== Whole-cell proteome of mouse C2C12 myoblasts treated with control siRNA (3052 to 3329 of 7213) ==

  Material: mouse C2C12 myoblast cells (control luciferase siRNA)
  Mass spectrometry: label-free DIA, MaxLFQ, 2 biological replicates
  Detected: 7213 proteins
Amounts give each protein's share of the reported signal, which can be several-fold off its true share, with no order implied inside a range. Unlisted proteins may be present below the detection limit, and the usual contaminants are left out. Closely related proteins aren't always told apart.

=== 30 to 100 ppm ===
3110082I17Rik (RIKEN cDNA 3110082I17 gene); 5730455P16Rik (RIKEN cDNA 5730455P16 gene); Ablim1 (Actin-binding LIM protein 1); Acbd5 (Acyl-CoA-binding domain-containing protein 5); Acp2 (Lysosomal acid phosphatase); Acp6 (Lysophosphatidic acid phosphatase type 6); Ada (Adenosine deaminase); Adam17 (Disintegrin and metalloproteinase domain-containing protein 17); Add2 (Beta-adducin); Adrm1 (Proteasomal ubiquitin receptor ADRM1); Afg3l1 (Mitochondrial inner membrane m-AAA protease component AFG3L1).
Agpat4 (1-acyl-sn-glycerol-3-phosphate acyltransferase delta); Aifm2 (Ferroptosis suppressor protein 1); Akap12 (A-kinase anchor protein 12); Alg8 (Dolichyl pyrophosphate Glc1Man9GlcNAc2 alpha-1,3-glucosyltransferase); Angptl2 (Angiopoietin-related protein 2); Ankrd46 (Ankyrin repeat domain-containing protein 46); Anp32a (Acidic leucine-rich nuclear phosphoprotein 32 family member A); Ap1s1 (AP-1 complex subunit sigma-1A); Ap2s1 (AP-2 complex subunit sigma); Arhgap35 (Rho GTPase-activating protein 35); Arhgef12 (Rho guanine nucleotide exchange factor 12).
Arl6 (ADP-ribosylation factor-like protein 6); Armc1 (Armadillo repeat-containing protein 1); Armt1 (Damage-control phosphatase ARMT1); Ascc1 (Activating signal cointegrator 1 complex subunit 1); Atp6v1f (V-type proton ATPase subunit F); B4galt1 (Beta-1,4-galactosyltransferase 1); Baz1a (Bromodomain adjacent to zinc finger domain protein 1A); Bcl2l1 (Bcl-2-like protein 1); Bcl7c (B-cell CLL/lymphoma 7 protein family member C); Bop1 (Ribosome biogenesis protein BOP1); Brd2 (Bromodomain-containing protein 2).
Ca5b (Carbonic anhydrase 5B, mitochondrial); Cactin (Splicing factor Cactin); Carmil1 (F-actin-uncapping protein LRRC16A); Cbr4 (3-oxoacyl-[acyl-carrier-protein] reductase); Ccdc102a (Coiled-coil domain-containing protein 102A); Ccdc25 (Coiled-coil domain-containing protein 25); Cd2bp2 (CD2 antigen cytoplasmic tail-binding protein 2); Cdc42bpb (Serine/threonine-protein kinase MRCK beta); Cdk5rap2 (CDK5 regulatory subunit-associated protein 2); Cdkal1 (Threonylcarbamoyladenosine tRNA methylthiotransferase); Cds2 (Phosphatidate cytidylyltransferase 2).
Chmp7 (Charged multivesicular body protein 7); Ciao1 (Probable cytosolic iron-sulfur protein assembly protein CIAO1); Cit (Citron Rho-interacting kinase); Clcc1 (Chloride channel CLIC-like protein 1); Clip2 (CAP-Gly domain-containing linker protein 2); Cln5 (Bis(monoacylglycero)phosphate synthase CLN5); Cmas (N-acylneuraminate cytidylyltransferase); Cog2 (Conserved oligomeric Golgi complex subunit 2); Col18a1 (Collagen alpha-1(XVIII) chain); Col6a1 (Collagen alpha-1(VI) chain); Crabp2 (Cellular retinoic acid-binding protein 2).
Crbn (Protein cereblon); Crebbp (Histone lysine acetyltransferase CREBBP); Crlf1 (Cytokine receptor-like factor 1); Ctsh (Pro-cathepsin H); Cul7 (Cullin-7); Cux1 (Homeobox protein cut-like 1); Cyp51a1 (Lanosterol 14-alpha demethylase); Dars2 (Aspartate--tRNA ligase, mitochondrial); Dcaf13 (DDB1- and CUL4-associated factor 13); Ddhd2 (Triacylglycerol hydrolase DDHD2); Dhodh (Dihydroorotate dehydrogenase (quinone), mitochondrial).
Dnaja3 (DnaJ homolog subfamily A member 3, mitochondrial); Dph5 (Diphthine methyl ester synthase); Dph6 (Diphthine--ammonia ligase); Dpy19l1 (Protein C-mannosyl-transferase DPY19L1); E0CYV9 (Uncharacterized protein C4orf54 homolog); Eef2k (Eukaryotic elongation factor 2 kinase); Efcab14 (EF-hand calcium-binding domain-containing protein 14); Efr3a (Protein EFR3 homolog A); Ehd3 (EH domain-containing protein 3); Eif1a (Eukaryotic translation initiation factor 1A); Eif2ak2 (Interferon-induced, double-stranded RNA-activated protein kinase).
Endod1 (Endonuclease domain-containing 1 protein); Enpp5 (Ectonucleotide pyrophosphatase/phosphodiesterase family member 5); Epdr1 (Mammalian ependymin-related protein 1); Eps8l2 (Epidermal growth factor receptor kinase substrate 8-like protein 2); Eri1 (3'-5' exoribonuclease 1); Esf1 (ESF1 homolog); Exoc6b (Exocyst complex component 6B); Exoc7 (Exocyst complex component 7); Exoc8 (Exocyst complex component 8); Exosc10 (Exosome complex component 10); Exosc7 (Exosome complex exonuclease RRP42).
Fahd2a (Oxaloacetate tautomerase Fahd2a, mitochondrial); Fam20b (Glycosaminoglycan xylosylkinase); Fam91a1 (Protein FAM91A1); Fbxw8 (F-box/WD repeat-containing protein 8); Fdxr (NADPH:adrenodoxin oxidoreductase, mitochondrial); Fez2 (Fasciculation and elongation protein zeta-2); Fkbp15 (FK506-binding protein 15); Fnbp1l (Formin-binding protein 1-like); Fndc3b (Fibronectin type III domain-containing protein 3B); Focad (Focadhesin); Ftsj3 (pre-rRNA 2'-O-ribose RNA methyltransferase FTSJ3).
Gadd45gip1 (Large ribosomal subunit protein mL64); Galnt7 (N-acetylgalactosaminyltransferase 7); Gatad2a (Transcriptional repressor p66 alpha); Gatb (Glutamyl-tRNA(Gln) amidotransferase subunit B, mitochondrial); Gchfr (GTP cyclohydrolase 1 feedback regulatory protein); Gemin4 (Gem (Nuclear organelle) associated protein 4); Gemin5 (Gem-associated protein 5); Gga2 (ADP-ribosylation factor-binding protein GGA2); Ggct (Gamma-glutamylcyclotransferase); Gla (Alpha-galactosidase A); Gm2a (Ganglioside GM2 activator).
Gnl3l (Guanine nucleotide-binding protein-like 3-like protein); Gnpda2 (Glucosamine-6-phosphate deaminase 2); Golim4 (Golgi integral membrane protein 4); Gosr2 (Golgi SNAP receptor complex member 2); Grk2 (Beta-adrenergic receptor kinase 1); Guk1 (Guanylate kinase); H6pd (GDH/6PGL endoplasmic bifunctional protein); Hars2 (Histidine--tRNA ligase, mitochondrial); Hat1 (Histone acetyltransferase type B catalytic subunit); Hccs (Holocytochrome c-type synthase); Hcfc2 (Host cell factor 2).
Hells (Lymphocyte-specific helicase); Hgfac (Hepatocyte growth factor activator serine protease); Hmgcl (Hydroxymethylglutaryl-CoA lyase, mitochondrial); Ifi211 (Interferon-activable protein 211); Il1rn (Interleukin-1 receptor antagonist protein); Imp3 (U3 small nucleolar ribonucleoprotein protein IMP3); Imp4 (U3 small nucleolar ribonucleoprotein protein IMP4); Impa2 (Inositol monophosphatase 2); Ints1 (Integrator complex subunit 1); Iqsec1 (IQ motif and SEC7 domain-containing protein 1); Irgm1 (Immunity-related GTPase family M protein 1).
Irgq (Immunity-related GTPase family Q protein); Isca2 (Iron-sulfur cluster assembly 2 homolog, mitochondrial); Itsn1 (Intersectin-1); Kif3b (Kinesin-like protein KIF3B); Lamtor1 (Ragulator complex protein LAMTOR1); Lancl1 (Glutathione S-transferase LANCL1); Lcmt1 (Leucine carboxyl methyltransferase 1); Ldlrap1 (Low density lipoprotein receptor adapter protein 1); Limd1 (LIM domain-containing protein 1); Lrch4 (Leucine-rich repeat and calponin homology domain-containing protein 4); Lrp4 (Low-density lipoprotein receptor-related protein 4).
Maip1 (m-AAA protease-interacting protein 1, mitochondrial); Map6 (Microtubule-associated protein 6); Mapk9 (Mitogen-activated protein kinase 9); Mdn1 (Midasin); Morc2a (ATPase MORC2A); Mov10 (Putative helicase MOV-10); Mrpl17 (Large ribosomal subunit protein bL17m); Mrpl48 (Large ribosomal subunit protein mL48); Mrpl50 (Large ribosomal subunit protein mL50); Mrps6 (Small ribosomal subunit protein bS6m); Mrrf (Ribosome-recycling factor, mitochondrial).
Msto1 (Protein misato homolog 1); Mtss1 (Protein MTSS 1); Ncapg2 (Condensin-2 complex subunit G2); Nck1 (SH2/SH3 adapter protein Nck1); Nck2 (Cytoplasmic protein NCK2); Ncoa5 (Nuclear receptor coactivator 5); Ndufa5 (NADH dehydrogenase [ubiquinone] 1 alpha subcomplex subunit 5); Necap1 (Adaptin ear-binding coat-associated protein 1); Nfkbia (NF-kappa-B inhibitor alpha); Nfs1 (Cysteine desulfurase); Nfyc (Nuclear transcription factor Y subunit gamma).
Ngly1 (Peptide-N(4)-(N-acetyl-beta-glucosaminyl)asparagine amidase); Nit1 (Deaminated glutathione amidase); Noc3l (Nucleolar complex protein 3 homolog); Nol6 (Nucleolar protein 6); Nop16 (Nucleolar protein 16); Nosip (Nitric oxide synthase-interacting protein); Notch2 (Neurogenic locus notch homolog protein 2); Nrp2 (Neuropilin-2); Ntan1 (Protein N-terminal asparagine amidohydrolase); Nudt9 (ADP-ribose pyrophosphatase, mitochondrial); Nufip2 (FMR1-interacting protein NUFIP2).
Nup188 (Nucleoporin NUP188); Nup58 (Nucleoporin p58/p45); P2rx4 (P2X purinoceptor 4); Panx1 (Pannexin-1); Papola (Poly(A) polymerase alpha); Parl (Presenilin-associated rhomboid-like protein, mitochondrial); Parn (Poly(A)-specific ribonuclease PARN); Parp12 (Protein mono-ADP-ribosyltransferase PARP12); Pbrm1 (Protein polybromo-1); Pcdhgc3 (Protocadherin gamma C3); Pdxp (Chronophin).
Pef1 (Peflin); Pgm3 (Phosphoacetylglucosamine mutase); Phf6 (PHD finger protein 6); Pigk (GPI-anchor transamidase); Pik3r4 (Phosphoinositide 3-kinase regulatory subunit 4); Pip4k2a (Phosphatidylinositol 5-phosphate 4-kinase type-2 alpha); Plekha5 (Pleckstrin homology domain-containing, family A member 5); Pmvk (Phosphomevalonate kinase); Pogz (Pogo transposable element with ZNF domain); Pola2 (DNA polymerase alpha subunit B); Pold3 (DNA polymerase delta subunit 3).
Polr1f (DNA-directed RNA polymerase I subunit RPA43); Popdc3 (Popeye domain-containing protein 3); Ppox (Protoporphyrinogen oxidase); Prc1 (Protein regulator of cytokinesis 1); Prkab1 (5'-AMP-activated protein kinase subunit beta-1); Prrx2 (Paired mesoderm homeobox protein 2); Rab27b (Ras-related protein Rab-27B); Rabl3 (Rab-like protein 3); Rbm15 (RNA-binding protein 15); Relch (RAB11-binding protein RELCH); Reps1 (RalBP1-associated Eps domain-containing protein 1).
Rfx1 (MHC class II regulatory factor RFX1); Ripor1 (Rho family-interacting cell polarization regulator 1); Rpp30 (Ribonuclease P protein subunit p30); Rprd1b (Regulation of nuclear pre-mRNA domain-containing protein 1B); Rrp1 (Ribosomal RNA processing protein 1 homolog A); Rrp7a (Ribosomal RNA-processing protein 7 homolog A); Sacs (Sacsin); Samd4a (Protein Smaug homolog 1); Sap18 (Histone deacetylase complex subunit SAP18); Scd1 (Acyl-CoA desaturase 1); Scyl1 (N-terminal kinase-like protein).
Sdf2l1 (Stromal cell-derived factor 2-like protein 1); Sel1l (Protein sel-1 homolog 1); Selenot (Thioredoxin reductase-like selenoprotein T); Septin10 (Septin-10); Sgcd (Delta-sarcoglycan); Sh3bp4 (SH3 domain-binding protein 4); Sik3 (Serine/threonine-protein kinase SIK3); Slc12a9 (Solute carrier family 12 member 9); Slc1a4 (Neutral amino acid transporter A); Slc25a22 (Mitochondrial glutamate carrier 1); Slc31a1 (High affinity copper uptake protein 1).
Slx9 (Ribosome biogenesis protein SLX9 homolog); Smg8 (Nonsense-mediated mRNA decay factor SMG8); Sms (Spermine synthase); Snap29 (Synaptosomal-associated protein 29); Snx15 (Sorting nexin-15); Srgap2 (SLIT-ROBO Rho GTPase-activating protein 2); Stat5a (Signal transducer and activator of transcription 5A); Stk25 (Serine/threonine-protein kinase 25); Stn1 (CST complex subunit STN1); Stxbp2 (Syntaxin-binding protein 2); Surf1 (Surfeit locus protein 1).
Syne1 (Nesprin-1); Tagln (Transgelin); Tbc1d1 (TBC1 domain family member 1); Tbcc (Tubulin-specific chaperone C); Thoc2 (THO complex subunit 2); Timp2 (Metalloproteinase inhibitor 2); Timp3 (Metalloproteinase inhibitor 3); Tmed1 (Transmembrane emp24 domain-containing protein 1); Tmem181a (Transmembrane protein 181A); Tmem65 (Transmembrane protein 65); Toe1 (Target of EGR1 protein 1).
Tra2b (Transformer-2 protein homolog beta); Trappc1 (Trafficking protein particle complex subunit 1); Trappc12 (Trafficking protein particle complex subunit 12); Trappc9 (Trafficking protein particle complex subunit 9); Trim56 (E3 ubiquitin-protein ligase TRIM56); Triobp (TRIO and F-actin-binding protein); Trp53rka (non-specific serine/threonine protein kinase); Ube4a (Ubiquitin conjugation factor E4 A); Uck1 (Uridine-cytidine kinase 1); Uevld (Ubiquitin-conjugating enzyme E2 variant 3); Unc5b (Netrin receptor UNC5B).
Upf2 (Regulator of nonsense transcripts 2); Uprt (Uracil phosphoribosyltransferase homolog); Uqcc1 (Ubiquinol-cytochrome c reductase complex assembly factor 1); Uqcrb (Cytochrome b-c1 complex subunit 7); Usp24 (Ubiquitin carboxyl-terminal hydrolase 24); Utp6 (U3 small nucleolar RNA-associated protein 6 homolog); Vamp7 (Vesicle-associated membrane protein 7); Vcpip1 (Deubiquitinating protein VCPIP1); Vezf1 (Vascular endothelial zinc finger 1); Wapl (Wings apart-like protein homolog); Wbp11 (WW domain-binding protein 11).
Xpnpep3 (Xaa-Pro aminopeptidase 3); Xpo4 (Exportin-4); Zc2hc1a (Zinc finger C2HC domain-containing protein 1A).